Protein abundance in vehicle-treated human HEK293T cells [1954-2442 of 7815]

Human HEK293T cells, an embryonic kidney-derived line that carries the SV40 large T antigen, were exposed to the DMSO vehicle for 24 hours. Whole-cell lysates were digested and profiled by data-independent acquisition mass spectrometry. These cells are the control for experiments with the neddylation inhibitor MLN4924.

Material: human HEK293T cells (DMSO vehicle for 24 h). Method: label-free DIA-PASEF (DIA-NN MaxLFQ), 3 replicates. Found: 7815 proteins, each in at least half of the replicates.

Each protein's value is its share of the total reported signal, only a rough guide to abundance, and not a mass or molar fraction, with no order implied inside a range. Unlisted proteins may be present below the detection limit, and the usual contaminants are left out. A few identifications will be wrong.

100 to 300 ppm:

| gene name | protein |
| --- | --- |
| ABCB10 | ATP-binding cassette sub-family B member 10, mitochondrial |
| ACO1 | Cytoplasmic aconitate hydratase |
| ADI1 | Acireductone dioxygenase |
| ADRM1 | Proteasomal ubiquitin receptor ADRM1 |
| AKAP8 | A-kinase anchor protein 8 |
| ASH2L | Set1/Ash2 histone methyltransferase complex subunit ASH2 |
| BCAS2 | Pre-mRNA-splicing factor SPF27 |
| BDH2 | Dehydrogenase/reductase SDR family member 6 |
| BPNT2 | Golgi-resident adenosine 3',5'-bisphosphate 3'-phosphatase |
| CA8 | Carbonic anhydrase-related protein |
| CALM1/CALM2/CALM3 | Calmodulin-1 |
| CDIPT | CDP-diacylglycerol--inositol 3-phosphatidyltransferase |
| CFDP1 | Craniofacial development protein 1 |
| CHD1 | Chromodomain-helicase-DNA-binding protein 1 |
| COQ8A | Atypical kinase COQ8A, mitochondrial |
| CSTF1 | Cleavage stimulation factor subunit 1 |
| CTDSPL2 | CTD small phosphatase-like protein 2 |
| CWF19L1 | CWF19-like protein 1 |
| DBT | Lipoamide acyltransferase component of branched-chain alpha-keto acid dehydrogenase complex, mitochondrial |
| DCPS | m7GpppX diphosphatase |
| DDRGK1 | DDRGK domain-containing protein 1 |
| DDX31 | ATP-dependent DNA helicase DDX31 |
| DHRS7 | Dehydrogenase/reductase SDR family member 7 |
| DHTKD1 | 2-oxoadipate dehydrogenase complex component E1 |
| DIDO1 | Death-inducer obliterator 1 |
| EIF2B4 | Translation initiation factor eIF2B subunit delta |
| EMC3 | ER membrane protein complex subunit 3 |
| FAR1 | Fatty acyl-CoA reductase 1 |
| FXR2 | RNA-binding protein FXR2 |
| GNA13 | Guanine nucleotide-binding protein subunit alpha-13 |
| GTF2F1 | General transcription factor IIF subunit 1 |
| HIBADH | 3-hydroxyisobutyrate dehydrogenase, mitochondrial |
| HINT1 | Adenosine 5'-monophosphoramidase HINT1 |
| HSD17B7 | 3-keto-steroid reductase/17-beta-hydroxysteroid dehydrogenase 7 |
| HTATSF1 | 17S U2 SnRNP complex component HTATSF1 |
| ICMT | Protein-S-isoprenylcysteine O-methyltransferase |
| IVD | Isovaleryl-CoA dehydrogenase, mitochondrial |
| KIF11 | Kinesin-like protein KIF11 |
| LARP7 | La-related protein 7 |
| LCLAT1 | Lysocardiolipin acyltransferase 1 |
| LNPEP | Leucyl-cystinyl aminopeptidase |
| LYPLAL1 | Lysophospholipase-like protein 1 |
| METTL13 | eEF1A lysine and N-terminal methyltransferase |
| MID1 | E3 ubiquitin-protein ligase Midline-1 |
| MRPL16 | Large ribosomal subunit protein uL16m |
| MRPL27 | Large ribosomal subunit protein bL27m |
| MRPL38 | Large ribosomal subunit protein mL38 |
| MRPL46 | Large ribosomal subunit protein mL46 |
| MRPS28 | Small ribosomal subunit protein bS1m |
| MSH3 | DNA mismatch repair protein Msh3 |
| MYSM1 | Deubiquitinase MYSM1 |
| NCDN | Neurochondrin |
| NEK9 | Serine/threonine-protein kinase Nek9 |
| NGDN | Neuroguidin |
| NISCH | Nischarin |
| OGDH | 2-oxoglutarate dehydrogenase complex component E1 |
| OGT | UDP-N-acetylglucosamine--peptide N-acetylglucosaminyltransferase 110 kDa subunit |
| PDXP | Chronophin |
| PHAX | Phosphorylated adapter RNA export protein |
| PIR | Pirin |
| PLA2G4A | Cytosolic phospholipase A2 |
| PLEKHA5 | Pleckstrin homology domain-containing family A member 5 |
| PLPBP | Pyridoxal phosphate homeostasis protein |
| PPIL4 | Peptidyl-prolyl cis-trans isomerase-like 4 |
| PPP6R3 | Serine/threonine-protein phosphatase 6 regulatory subunit 3 |
| PREPL | Prolyl endopeptidase-like |
| PRKACA | cAMP-dependent protein kinase catalytic subunit alpha |
| PTCD1 | Pentatricopeptide repeat-containing protein 1, mitochondrial |
| QRICH1 | Transcriptional regulator QRICH1 |
| RAB9A | Ras-related protein Rab-9A |
| RAD50 | DNA repair protein RAD50 |
| RANBP3 | Ran-binding protein 3 |
| REEP6 | Receptor expression-enhancing protein 6 |
| RER1 | Protein RER1 |
| RNF2 | E3 ubiquitin-protein ligase RING2 |
| RP2 | Protein XRP2 |
| SCML2 | Sex comb on midleg-like protein 2 |
| SDF2L1 | Stromal cell-derived factor 2-like protein 1 |
| SLC25A10 | Mitochondrial dicarboxylate carrier |
| SLIRP | SRA stem-loop-interacting RNA-binding protein, mitochondrial |
| SMARCB1 | SWI/SNF-related matrix-associated actin-dependent regulator of chromatin subfamily B member 1 |
| SNRPB2 | U2 small nuclear ribonucleoprotein B'' |
| SPAG5 | Sperm-associated antigen 5 |
| SSU72 | RNA polymerase II subunit A C-terminal domain phosphatase SSU72 |
| STUB1 | E3 ubiquitin-protein ligase CHIP |
| STX7 | Syntaxin-7 |
| TARBP1 | tRNA (guanosine(18)-2'-O)-methyltransferase TARBP1 |
| TBCD | Tubulin-specific chaperone D |
| TKFC | Triokinase/FMN cyclase |
| TM7SF3 | Transmembrane 7 superfamily member 3 |
| TMX3 | Protein disulfide-isomerase TMX3 |
| TPD52L2 | Tumor protein D54 |
| UBAC2 | Ubiquitin-associated domain-containing protein 2 |
| UCKL1 | Uridine-cytidine kinase-like 1 |
| WDR6 | tRNA (34-2'-O)-methyltransferase regulator WDR6 |
| WNK2 | Serine/threonine-protein kinase WNK2 |
| YEATS2 | YEATS domain-containing protein 2 |

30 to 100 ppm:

| gene name | description |
| --- | --- |
| AAGAB | Alpha- and gamma-adaptin-binding protein p34 |
| AASS | Alpha-aminoadipic semialdehyde synthase, mitochondrial |
| ABCF3 | ATP-binding cassette sub-family F member 3 |
| ABI1 | Abl interactor 1 |
| ACADS | Short-chain specific acyl-CoA dehydrogenase, mitochondrial |
| ACADSB | Short/branched chain specific acyl-CoA dehydrogenase, mitochondrial |
| ACADVL | Very long-chain specific acyl-CoA dehydrogenase, mitochondrial |
| ACBD3 | Golgi resident protein GCP60 |
| ACOT1 | Acyl-coenzyme A thioesterase 1 |
| ACP1 | Low molecular weight phosphotyrosine protein phosphatase |
| ACSL4 | Long-chain-fatty-acid--CoA ligase 4 |
| ACYP1 | Acylphosphatase-1 |
| ADPGK | ADP-dependent glucokinase |
| AHCYL1 | S-adenosylhomocysteine hydrolase-like protein 1 |
| AHNAK | Neuroblast differentiation-associated protein AHNAK |
| AHNAK2 | Protein AHNAK2 |
| AK1 | Adenylate kinase isoenzyme 1 |
| AK3 | GTP:AMP phosphotransferase AK3, mitochondrial |
| AKAP8L | A-kinase anchor protein 8-like |
| ALG1 | Chitobiosyldiphosphodolichol beta-mannosyltransferase |
| AMPD2 | AMP deaminase 2 |
| ANAPC7 | Anaphase-promoting complex subunit 7 |
| ANXA4 | Annexin A4 |
| AP3M1 | AP-3 complex subunit mu-1 |
| AP3S1 | AP-3 complex subunit sigma-1 |
| ARFGAP1 | ADP-ribosylation factor GTPase-activating protein 1 |
| ARFGAP2 | ADP-ribosylation factor GTPase-activating protein 2 |
| ARHGEF7 | Rho guanine nucleotide exchange factor 7 |
| ARID3B | AT-rich interactive domain-containing protein 3B |
| ARMC6 | Armadillo repeat-containing protein 6 |
| ARPC5L | Actin-related protein 2/3 complex subunit 5-like protein |
| ARRB2 | Beta-arrestin-2 |
| ASPH | Aspartyl/asparaginyl beta-hydroxylase |
| ASS1 | Argininosuccinate synthase |
| ATG7 | Ubiquitin-like modifier-activating enzyme ATG7 |
| ATL2 | Atlastin-2 |
| ATP6V1C1 | V-type proton ATPase subunit C 1 |
| ATP6V1D | V-type proton ATPase subunit D |
| ATP6V1H | V-type proton ATPase subunit H |
| ATXN2 | Ataxin-2 |
| ATXN2L | Ataxin-2-like protein |
| AURKB | Aurora kinase B |
| BAG2 | BAG family molecular chaperone regulator 2 |
| BAZ1A | Bromodomain adjacent to zinc finger domain protein 1A |
| BID | BH3-interacting domain death agonist |
| BNIP1 | Vesicle transport protein SEC20 |
| C17orf75 | Protein Njmu-R1 |
| CAAP1 | Caspase activity and apoptosis inhibitor 1 |
| CAMK2G | Calcium/calmodulin-dependent protein kinase type II subunit gamma |
| CAT | Catalase |
| CD81 | CD81 antigen |
| CDCA7L | Cell division cycle-associated 7-like protein |
| CDK12 | Cyclin-dependent kinase 12 |
| CDK2 | Cyclin-dependent kinase 2 |
| CDK5RAP3 | CDK5 regulatory subunit-associated protein 3 |
| CDKN2A | Cyclin-dependent kinase inhibitor 2A |
| CERS2 | Ceramide synthase 2 |
| CFL2 | Cofilin-2 |
| CHD7 | Chromodomain-helicase-DNA-binding protein 7 |
| CHERP | Calcium homeostasis endoplasmic reticulum protein |
| CLASP2 | CLIP-associating protein 2 |
| CMSS1 | Protein CMSS1 |
| CMTR1 | Cap-specific mRNA (nucleoside-2'-O-)-methyltransferase 1 |
| CNDP2 | Cytosolic non-specific dipeptidase |
| COASY | Bifunctional coenzyme A synthase |
| COMMD3 | COMM domain-containing protein 3 |
| COMTD1 | Catechol O-methyltransferase domain-containing protein 1 |
| COPS3 | COP9 signalosome complex subunit 3 |
| COPS7B | COP9 signalosome complex subunit 7b |
| CREB1 | Cyclic AMP-responsive element-binding protein 1 |
| CRTAP | Cartilage-associated protein |
| CTNNB1 | Catenin beta-1 |
| CYFIP2 | Cytoplasmic FMR1-interacting protein 2 |
| DCAF13 | DDB1- and CUL4-associated factor 13 |
| DCAF7 | DDB1- and CUL4-associated factor 7 |
| DCAF8 | DDB1- and CUL4-associated factor 8 |
| DCTN2 | Dynactin subunit 2 |
| DCTPP1 | dCTP pyrophosphatase 1 |
| DDX10 | Probable ATP-dependent RNA helicase DDX10 |
| DDX24 | ATP-dependent RNA helicase DDX24 |
| DENR | Density-regulated protein |
| DHX29 | ATP-dependent RNA helicase DHX29 |
| DHX57 | Putative ATP-dependent RNA helicase DHX57 |
| DLGAP5 | Disks large-associated protein 5 |
| DNAJC2 | DnaJ homolog subfamily C member 2 |
| DOHH | Deoxyhypusine hydroxylase |
| DPP3 | Dipeptidyl peptidase 3 |
| DPP9 | Dipeptidyl peptidase 9 |
| DPYSL2 | Dihydropyrimidinase-related protein 2 |
| DPYSL5 | Dihydropyrimidinase-related protein 5 |
| DRAP1 | Dr1-associated corepressor |
| DSG2 | Desmoglein-2 |
| DSP | Desmoplakin |
| DTD1 | D-aminoacyl-tRNA deacylase 1 |
| DYNLL1 | Dynein light chain 1, cytoplasmic |
| ECSIT | Evolutionarily conserved signaling intermediate in Toll pathway, mitochondrial |
| EFHD2 | EF-hand domain-containing protein D2 |
| EIF1AX | Eukaryotic translation initiation factor 1A, X-chromosomal |
| ELOVL5 | Very long chain fatty acid elongase 5 |
| EMC2 | ER membrane protein complex subunit 2 |
| EMC8 | ER membrane protein complex subunit 8 |
| ENPP1 | Ectonucleotide pyrophosphatase/phosphodiesterase family member 1 |
| ENPP4 | Bis(5'-adenosyl)-triphosphatase ENPP4 |
| EPB41L5 | Band 4.1-like protein 5 |
| ERLIN1 | Erlin-1 |
| ERMP1 | Endoplasmic reticulum metallopeptidase 1 |
| ESF1 | ESF1 homolog |
| ETFDH | Electron transfer flavoprotein-ubiquinone oxidoreductase, mitochondrial |
| ETHE1 | Persulfide dioxygenase ETHE1, mitochondrial |
| EXD2 | Exonuclease 3'-5' domain-containing protein 2 |
| EXOC3 | Exocyst complex component 3 |
| EXOC4 | Exocyst complex component 4 |
| FAHD2A | Oxaloacetate tautomerase FAHD2A, mitochondrial |
| FAM120A | Constitutive coactivator of PPAR-gamma-like protein 1 |
| FASTKD2 | FAST kinase domain-containing protein 2, mitochondrial |
| FBXO3 | F-box only protein 3 |
| FKBP8 | Peptidyl-prolyl cis-trans isomerase FKBP8 |
| FKBP9 | Peptidyl-prolyl cis-trans isomerase FKBP9 |
| FNTB | Protein farnesyltransferase subunit beta |
| FOXRED1 | FAD-dependent oxidoreductase domain-containing protein 1 |
| FRG1 | Protein FRG1 |
| GABPA | GA-binding protein alpha chain |
| GALE | UDP-glucose 4-epimerase |
| GATD1 | Glutamine amidotransferase-like class 1 domain-containing protein 1 |
| GATD3 | Glutamine amidotransferase-like class 1 domain-containing protein 3, mitochondrial |
| GBA1 | Lysosomal acid glucosylceramidase |
| GCLM | Glutamate--cysteine ligase regulatory subunit |
| GFUS | GDP-L-fucose synthase |
| GGCT | Gamma-glutamylcyclotransferase |
| GHITM | Growth hormone-inducible transmembrane protein |
| GID8 | Glucose-induced degradation protein 8 homolog |
| GIGYF2 | GRB10-interacting GYF protein 2 |
| GIPC1 | PDZ domain-containing protein GIPC1 |
| GLG1 | Golgi apparatus protein 1 |
| GNL1 | Guanine nucleotide-binding protein-like 1 |
| GNS | N-acetylglucosamine-6-sulfatase |
| GOLGA2 | Golgin subfamily A member 2 |
| GOLIM4 | Golgi integral membrane protein 4 |
| GOLPH3 | Golgi phosphoprotein 3 |
| GPATCH4 | G patch domain-containing protein 4 |
| GPC4 | Glypican-4 |
| GPKOW | G-patch domain and KOW motifs-containing protein |
| GPT2 | Alanine aminotransferase 2 |
| GRK2 | Beta-adrenergic receptor kinase 1 |
| GRPEL1 | GrpE protein homolog 1, mitochondrial |
| GRWD1 | Glutamate-rich WD repeat-containing protein 1 |
| GTF2B | Transcription initiation factor IIB |
| GXYLT1 | Glucoside xylosyltransferase 1 |
| HAUS8 | HAUS augmin-like complex subunit 8 |
| HDGFL2 | Hepatoma-derived growth factor-related protein 2 |
| HDHD2 | Haloacid dehalogenase-like hydrolase domain-containing protein 2 |
| HEBP1 | Heme-binding protein 1 |
| HEXB | Beta-hexosaminidase subunit beta |
| HIRIP3 | HIRA-interacting protein 3 |
| HMCES | Abasic site processing protein HMCES |
| HMGCL | Hydroxymethylglutaryl-CoA lyase, mitochondrial |
| HSPB1 | Heat shock protein beta-1 |
| HTRA2 | Serine protease HTRA2, mitochondrial |
| IDI1 | Isopentenyl-diphosphate Delta-isomerase 1 |
| IFRD2 | Interferon-related developmental regulator 2 |
| IGF2R | Cation-independent mannose-6-phosphate receptor |
| INTS2 | Integrator complex subunit 2 |
| IPO11 | Importin-11 |
| ISCA2 | Iron-sulfur cluster assembly 2 homolog, mitochondrial |
| IST1 | IST1 homolog |
| ITPR2 | Inositol 1,4,5-trisphosphate-gated calcium channel ITPR2 |
| IWS1 | Protein IWS1 homolog |
| KCT2 | Keratinocyte-associated transmembrane protein 2 |
| KDM3B | Lysine-specific demethylase 3B |
| KIF1A | Kinesin-like protein KIF1A |
| KIF2C | Kinesin-like protein KIF2C |
| KIF4A | Chromosome-associated kinesin KIF4A |
| KLC1 | Kinesin light chain 1 |
| L2HGDH | L-2-hydroxyglutarate dehydrogenase, mitochondrial |
| L3MBTL2 | Lethal(3)malignant brain tumor-like protein 2 |
| LARP4B | La-related protein 4B |
| LDAH | Lipid droplet-associated hydrolase |
| LEMD3 | Inner nuclear membrane protein Man1 |
| LIG1 | DNA ligase 1 |
| LIMA1 | LIM domain and actin-binding protein 1 |
| LIN28B | Protein lin-28 homolog B |
| LLPH | Protein LLP homolog |
| LPCAT3 | Lysophospholipid acyltransferase 5 |
| MACF1 | Microtubule-actin cross-linking factor 1, isoforms 1/2/3/4/5 |
| MAGED1 | Melanoma-associated antigen D1 |
| MBNL1 | Muscleblind-like protein 1 |
| MESD | LRP chaperone MESD |
| MFSD10 | Major facilitator superfamily domain-containing protein 10 |
| MIPEP | Mitochondrial intermediate peptidase |
| MOCS2 | Molybdopterin synthase catalytic subunit |
| MRPL10 | Large ribosomal subunit protein uL10m |
| MRPS12 | Small ribosomal subunit protein uS12m |
| MRPS34 | Small ribosomal subunit protein mS34 |
| MRRF | Ribosome-recycling factor, mitochondrial |
| MSI1 | RNA-binding protein Musashi homolog 1 |
| MSL2 | E3 ubiquitin-protein ligase MSL2 |
| MT-ND1 | NADH-ubiquinone oxidoreductase chain 1 |
| MTAP | S-methyl-5'-thioadenosine phosphorylase |
| MTERF3 | Transcription termination factor 3, mitochondrial |
| MTF2 | Metal-response element-binding transcription factor 2 |
| MTIF2 | Translation initiation factor IF-2, mitochondrial |
| MYL9 | Myosin regulatory light polypeptide 9 |
| NARS2 | Asparaginyl-tRNA synthetase |
| NCAM1 | Neural cell adhesion molecule 1 |
| NCOR1 | Nuclear receptor corepressor 1 |
| NDRG3 | Protein NDRG3 |
| NDUFA11 | NADH dehydrogenase [ubiquinone] 1 alpha subcomplex subunit 11 |
| NDUFAF7 | Protein arginine methyltransferase NDUFAF7, mitochondrial |
| NEDD8 | Ubiquitin-like protein NEDD8 |
| NELFB | Negative elongation factor B |
| NFS1 | Cysteine desulfurase |
| NFYC | Nuclear transcription factor Y subunit gamma |
| NIPSNAP2 | Protein NipSnap homolog 2 |
| NKAP | NF-kappa-B-activating protein |
| NOL11 | Nucleolar protein 11 |
| NOL6 | Nucleolar protein 6 |
| NQO2 | Ribosyldihydronicotinamide dehydrogenase [quinone] |
| NRAS | GTPase NRas |
| NSMCE4A | Non-structural maintenance of chromosomes element 4 homolog A |
| NUBP1 | Cytosolic Fe-S cluster assembly factor NUBP1 |
| NUDCD1 | NudC domain-containing protein 1 |
| NUDT16L1 | Tudor-interacting repair regulator protein |
| NUP35 | Nucleoporin NUP35 |
| NUP88 | Nuclear pore complex protein Nup88 |
| NVL | Nuclear valosin-containing protein-like |
| NXN | Nucleoredoxin |
| OCIAD1 | OCIA domain-containing protein 1 |
| OGA | Protein O-GlcNAcase |
| OGFOD1 | Prolyl 3-hydroxylase OGFOD1 |
| ORC2 | Origin recognition complex subunit 2 |
| ORC4 | Origin recognition complex subunit 4 |
| OTULIN | Ubiquitin thioesterase otulin |
| OXCT1 | Succinyl-CoA:3-ketoacid coenzyme A transferase 1, mitochondrial |
| OXSM | 3-oxoacyl-[acyl-carrier-protein] synthase, mitochondrial |
| P4HA1 | Prolyl 4-hydroxylase subunit alpha-1 |
| P4HA2 | Prolyl 4-hydroxylase subunit alpha-2 |
| PAK4 | Serine/threonine-protein kinase PAK 4 |
| PAPOLA | Poly(A) polymerase alpha |
| PBK | Lymphokine-activated killer T-cell-originated protein kinase |
| PC | Pyruvate carboxylase, mitochondrial |
| PDE6D | Retinal rod rhodopsin-sensitive cGMP 3',5'-cyclic phosphodiesterase subunit delta |
| PDK3 | [Pyruvate dehydrogenase (acetyl-transferring)] kinase isozyme 3, mitochondrial |
| PDLIM5 | PDZ and LIM domain protein 5 |
| PDP1 | [Pyruvate dehydrogenase [acetyl-transferring]]-phosphatase 1, mitochondrial |
| PDS5A | Sister chromatid cohesion protein PDS5 homolog A |
| PHF2 | Lysine-specific demethylase PHF2 |
| PHF3 | PHD finger protein 3 |
| PI4KA | Phosphatidylinositol 4-kinase alpha |
| PIGS | GPI-anchor transamidase component PIGS |
| PIP4K2A | Phosphatidylinositol 5-phosphate 4-kinase type-2 alpha |
| PIP4K2C | Phosphatidylinositol 5-phosphate 4-kinase type-2 gamma |
| PLAA | Phospholipase A-2-activating protein |
| PLEC | Plectin |
| PMVK | Phosphomevalonate kinase |
| POLA1 | DNA polymerase alpha catalytic subunit |
| POLD3 | DNA polymerase delta subunit 3 |
| PON2 | Serum paraoxonase/arylesterase 2 |
| POP5 | Ribonuclease P/MRP protein subunit POP5 |
| PPIE | Peptidyl-prolyl cis-trans isomerase E |
| PPP1R10 | Serine/threonine-protein phosphatase 1 regulatory subunit 10 |
| PPP1R12A | Protein phosphatase 1 regulatory subunit 12A |
| PPP3CA | Protein phosphatase 3 catalytic subunit alpha |
| PPP4R3A | Serine/threonine-protein phosphatase 4 regulatory subunit 3A |
| PPP6C | Serine/threonine-protein phosphatase 6 catalytic subunit |
| PRCP | Lysosomal Pro-X carboxypeptidase |
| PRIM1 | DNA primase small subunit |
| PRKAA1 | 5'-AMP-activated protein kinase catalytic subunit alpha-1 |
| PRKAG1 | 5'-AMP-activated protein kinase subunit gamma-1 |
| PRKAR1A | cAMP-dependent protein kinase type I-alpha regulatory subunit |
| PRMT3 | Protein arginine N-methyltransferase 3 |
| PRORP | Mitochondrial ribonuclease P catalytic subunit |
| PRRC1 | Protein PRRC1 |
| PSMG2 | Proteasome assembly chaperone 2 |
| PTPMT1 | Phosphatidylglycerophosphatase and protein-tyrosine phosphatase 1 |
| QNG1 | Queuosine 5'-phosphate N-glycosylase/hydrolase |
| QRSL1 | Glutamyl-tRNA(Gln) amidotransferase subunit A, mitochondrial |
| QTRT2 | Queuine tRNA-ribosyltransferase accessory subunit 2 |
| RAB13 | Ras-related protein Rab-13 |
| RAB22A | Ras-related protein Rab-22A |
| RAB3GAP1 | Rab3 GTPase-activating protein catalytic subunit |
| RAB4A | Ras-related protein Rab-4A |
| RAB5B | Ras-related protein Rab-5B |
| RAD18 | E3 ubiquitin-protein ligase RAD18 |
| RANBP9 | Ran-binding protein 9 |
| RAP1GDS1 | Rap1 GTPase-GDP dissociation stimulator 1 |
| RBM27 | RNA-binding protein 27 |
| RBM5 | RNA-binding protein 5 |
| RBP1 | Retinol-binding protein 1 |
| RELA | Transcription factor p65 |
| RFC1 | Replication factor C subunit 1 |
| RFC2 | Replication factor C subunit 2 |
| RFC3 | Replication factor C subunit 3 |
| RFT1 | Man(5)GlcNAc(2)-PP-dolichol translocation protein RFT1 |
| RIC8A | Chaperone Ric-8A |
| RPAP3 | RNA polymerase II-associated protein 3 |
| RPIA | Ribose-5-phosphate isomerase |
| RPL34 | Large ribosomal subunit protein eL34 |
| RRAGA | Ras-related GTP-binding protein A |
| RRAGC | Ras-related GTP-binding protein C |
| RRP8 | Ribosomal RNA-processing protein 8 |
| RTF1 | RNA polymerase-associated protein RTF1 homolog |
| SAP30BP | SAP30-binding protein |
| SBNO1 | Protein strawberry notch homolog 1 |
| SCAF4 | SR-related and CTD-associated factor 4 |
| SCCPDH | Saccharopine dehydrogenase-like oxidoreductase |
| SCPEP1 | Retinoid-inducible serine carboxypeptidase |
| SCRN3 | Secernin-3 |
| SETD3 | Actin-histidine N-methyltransferase |
| SF1 | Splicing factor 1 |
| SFXN4 | Sideroflexin-4 |
| SHOC2 | Leucine-rich repeat protein SHOC-2 |
| SIGMAR1 | Sigma non-opioid intracellular receptor 1 |
| SKP1 | S-phase kinase-associated protein 1 |
| SLC16A1 | Monocarboxylate transporter 1 |
| SLC7A2 | Cationic amino acid transporter 2 |
| SMARCAD1 | SWI/SNF-related matrix-associated actin-dependent regulator of chromatin subfamily A containing DEAD/H box 1 |
| SMN1 | Survival motor neuron protein |
| SMNDC1 | Survival of motor neuron-related-splicing factor 30 |
| SMPD4 | Sphingomyelin phosphodiesterase 4 |
| SNF8 | Vacuolar-sorting protein SNF8 |
| SNIP1 | Smad nuclear-interacting protein 1 |
| SNRNP27 | U4/U6.U5 small nuclear ribonucleoprotein 27 kDa protein |
| SNX1 | Sorting nexin-1 |
| SOD2 | Superoxide dismutase [Mn], mitochondrial |
| SPRYD4 | SPRY domain-containing protein 4 |
| SRCAP | Helicase SRCAP |
| SRP9 | Signal recognition particle 9 kDa protein |
| STAM | Signal transducing adapter molecule 1 |
| STAT1 | Signal transducer and activator of transcription 1-alpha/beta |
| STIM1 | Stromal interaction molecule 1 |
| STK39 | STE20/SPS1-related proline-alanine-rich protein kinase |
| STOM | Stomatin |
| STRN3 | Striatin-3 |
| STRN4 | Striatin-4 |
| STX18 | Syntaxin-18 |
| SUCLG1 | Succinate--CoA ligase [ADP/GDP-forming] subunit alpha, mitochondrial |
| SURF4 | Surfeit locus protein 4 |
| TACO1 | Translational activator of cytochrome c oxidase 1 |
| TATDN1 | Deoxyribonuclease TATDN1 |
| TBCB | Tubulin-folding cofactor B |
| TCEA1 | Transcription elongation factor A protein 1 |
| TFB1M | Dimethyladenosine transferase 1, mitochondrial |
| THEM4 | Acyl-coenzyme A thioesterase THEM4 |
| THOC5 | THO complex subunit 5 |
| TJP1 | Tight junction protein 1 |
| TLK1 | Serine/threonine-protein kinase tousled-like 1 |
| TM9SF2 | Transmembrane 9 superfamily member 2 |
| TM9SF3 | Transmembrane 9 superfamily member 3 |
| TMCO1 | Calcium load-activated calcium channel |
| TMED1 | Transmembrane emp24 domain-containing protein 1 |
| TMEM201 | Transmembrane protein 201 |
| TMEM70 | Transmembrane protein 70, mitochondrial |
| TMLHE | Trimethyllysine dioxygenase, mitochondrial |
| TNIK | TRAF2 and NCK-interacting protein kinase |
| TOE1 | Target of EGR1 protein 1 |
| TOM1 | Target of Myb1 membrane trafficking protein |
| TOMM34 | Mitochondrial import receptor subunit TOM34 |
| TRIM27 | Zinc finger protein RFP |
| TRMT2A | tRNA (uracil-5-)-methyltransferase homolog A |
| TRNT1 | CCA tRNA nucleotidyltransferase 1, mitochondrial |
| TRUB1 | Pseudouridylate synthase TRUB1 |
| TUBGCP3 | Gamma-tubulin complex component 3 |
| UBAC1 | Ubiquitin-associated domain-containing protein 1 |
| UBE2I | SUMO-conjugating enzyme UBC9 |
| UBE4A | Ubiquitin conjugation factor E4 A |
| UBFD1 | Ubiquitin domain-containing protein UBFD1 |
| UBQLN4 | Ubiquilin-4 |
| UBR4 | E3 ubiquitin-protein ligase UBR4 |
| UBR5 | E3 ubiquitin-protein ligase UBR5 |
| UBXN7 | UBX domain-containing protein 7 |
| UCK2 | Uridine-cytidine kinase 2 |
| UNC119B | Protein unc-119 homolog B |
| USP24 | Ubiquitin carboxyl-terminal hydrolase 24 |
| USP48 | Ubiquitin carboxyl-terminal hydrolase 48 |
| UTP25 | U3 small nucleolar RNA-associated protein 25 homolog |
| VAMP7 | Vesicle-associated membrane protein 7 |
| VPS33A | Vacuolar protein sorting-associated protein 33A |
| VPS41 | Vacuolar protein sorting-associated protein 41 homolog |
| VPS45 | Vacuolar protein sorting-associated protein 45 |
| VPS51 | Vacuolar protein sorting-associated protein 51 homolog |
| WDHD1 | WD repeat and HMG-box DNA-binding protein 1 |
| WDR44 | WD repeat-containing protein 44 |
| WDR73 | Integrator complex assembly factor WDR73 |
| XPO7 | Exportin-7 |
| XRCC1 | DNA repair protein XRCC1 |
| YME1L1 | ATP-dependent zinc metalloprotease YME1L1 |
| YTHDF3 | YTH domain-containing family protein 3 |
| ZC3H4 | Zinc finger CCCH domain-containing protein 4 |
| ZC3HAV1L | Zinc finger CCCH-type antiviral protein 1-like |
| ZNF512 | Zinc finger protein 512 |
| ZW10 | Centromere/kinetochore protein zw10 homolog |
| ZWILCH | Protein zwilch homolog |